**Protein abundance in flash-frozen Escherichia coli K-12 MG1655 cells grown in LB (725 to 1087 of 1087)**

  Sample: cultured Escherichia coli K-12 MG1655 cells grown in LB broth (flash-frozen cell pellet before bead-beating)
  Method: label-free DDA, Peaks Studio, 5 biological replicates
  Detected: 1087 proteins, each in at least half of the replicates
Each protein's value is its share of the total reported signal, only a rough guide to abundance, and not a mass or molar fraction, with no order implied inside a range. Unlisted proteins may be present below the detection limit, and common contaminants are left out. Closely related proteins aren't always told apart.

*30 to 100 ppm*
alaA; amyA; argE; argH; aroA; aroB; avtA; bamB; bamD; bepA; btuB; cheA; cra.
curA; cutC; cysE; cysJ; dhaK; dusA; fabA; fadR; fruB; fumC; gabT; galM; garR.
gcvH; glnB; gloB; glsA1; grpE; gstA; hchA; hemG; hemN; hemX; hisB; hsdR; hslJ.
hslV; hxpA; ibpA; iscU; kbaZ; lldD; loiP; ltaE; maa; malZ; mdoD; melA; metH.
mgtA; mqo; murF; nadK; nagA; nanR; napA; narL; narY; nlpD; nudC; ompF; oppD.
orn; osmY; pal; ppx; proA; pth; purH; pyrF; queF; rbsA; rcsF; recJ; rihA.
rihC; rlhA; rplQ; rplU; rpsL; rsxG; selB; smrB; stpA; sufC; tadA; tatA; tehB.
thyA; trmD; trmH; trmL; uspF; uvrD; wbbJ; ybeL; ybeZ; ybiB; ybjP; ycbZ; yciO.
ydjA; yeaO; yeiP; yfdX; yghU; yhhW; yjiA; yjiM; ynfF; ypfJ; yqgE; yrdA; znuA.

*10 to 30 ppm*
acrB; ade; alaC; aldB; apaH; appC; araA; arcB; aroC; asr; bamC; cbpM; cnoX; coaA; coaE; cobT.
cpdA; cpdB; crl; cydB; cyoC; cysC; cysN; dcuA; dedD; dgoR; dhaM; dkgA; dsbA; dsbG; engB; epmA.
fadL; fbaB; fecB; fetA; flgN; frmB; galK; galR; garL; gatC; glnH; glpC; glrR; gltI; grxB; gstB.
hda; helD; hemC; hemH; hfq; hrpA; hscB; iadA; ivy; lpxB; lysA; mdoB; metF; mglA; mrcA; mrr.
mtlA; mukF; murG; mutY; nadR; nanY; nemA; nrfA; nusB; obgE; osmC; oxyR; pabB; pbpG; pdxI; plsC.
ppsR; ptrA; purD; qorA; rarA; rbn; rbsD; rclA; rcsD; recR; rlmG; rluC; rluF; rodZ; rpsN; rspR.
rsxC; ruvB; secY; solA; speC; spoT; spy; sufS; tesB; tldD; tolQ; treB; truD; tsaB; ubiI; ubiK.
ugpQ; uvrB; uxaC; uxuB; waaQ; waaS; xerC; xerD; yaeH; yahO; ybdK; ybiS; yegD; yfgM; yfhM; yfiH.
yggX; yhjJ; yidA; yidC; yigA; yihX; ynhG; yqjD.

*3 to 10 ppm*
carA; cheB; cysA; cysP; dbpA; dcp; djlA; dnaE; dxs; efp; eptC; evgA; fdnG; fdx.
fhuA; fliF; fliG; ftsK; gadC; gcvR; gloA; glpT; hemF; hflX; hisJ; hyaB; ilvC; insH1.
ldcC; lipB; lpp; lptA; lpxA; metQ; miaA; mnmG; mraY; msbA; mscK; mug; murA; nagE.
nudJ; pdxH; pheA; potD; priB; purR; pyrD; queC; rlmA; rlmB; rlmD; rluB; rplK; rpmH.
rseP; rstA; sapF; tar; topB; torR; truB; ubiV; ulaR; wecA; yaaA; yahJ; yajO; ybjX.
yceF; yceI; yciN; ydcH; ydjY; yegR; yfcD; yfhG; yhiI; yibQ; yjaG; ynfG; zapE; znuC.

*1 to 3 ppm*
betA; bisC; feoB; fliD; galT; inaA; ispH; pncB; radD; recD; rimL; sbcC; ybiA; ydcY; ydiJ; yfbR; ygiC.

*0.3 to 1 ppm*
ccp; hemY; rhlE; ung; ybaB.

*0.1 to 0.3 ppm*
lolD; rplW.

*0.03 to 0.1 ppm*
yggL.

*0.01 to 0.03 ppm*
mipA.